Title: CHI3L1 overexpression in patient-derived human glioblastoma cell lines: phosphosite changes

CHI3L1 (YKL-40) is a secreted chitinase-like glycoprotein that is enriched in mesenchymal glioblastoma and linked to the tumour-microtube networks that connect glioma cells. Three patient-derived glioblastoma lines grown as neurospheres were stably transduced with a CHI3L1 overexpression vector or an empty vector. Phosphopeptides were enriched from digested whole-cell lysates by sequential TiO2 and Fe-NTA affinity and measured by label-free mass spectrometry.

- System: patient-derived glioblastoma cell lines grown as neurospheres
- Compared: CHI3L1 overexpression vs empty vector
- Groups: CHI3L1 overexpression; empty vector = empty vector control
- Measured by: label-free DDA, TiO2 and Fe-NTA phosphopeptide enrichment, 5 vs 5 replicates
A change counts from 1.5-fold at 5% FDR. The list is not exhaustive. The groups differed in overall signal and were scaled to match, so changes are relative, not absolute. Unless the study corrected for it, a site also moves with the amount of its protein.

Of 7654 phosphorylation sites compared, 1 was higher and none lower in “CHI3L1 overexpression” than in “empty vector”.

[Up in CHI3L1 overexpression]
Symbol	Residue	Accession	Protein name	Factor	Consistent replicates
HEPACAM	S364 and/or S368	Q14CZ8	Hepatic and glial cell adhesion molecule	3.8-fold	5/5

A phosphosite that stands out lies in HEPACAM (GlialCAM), an adhesion molecule of astrocytes that concentrates at cell–cell contacts. Its rise was seen within each of the three lines, although baseline levels differed between the lines. The five samples per group are repeats from only three lines, not five independent tumours. Phosphosite intensities here are not adjusted for changes in the amount of the parent protein.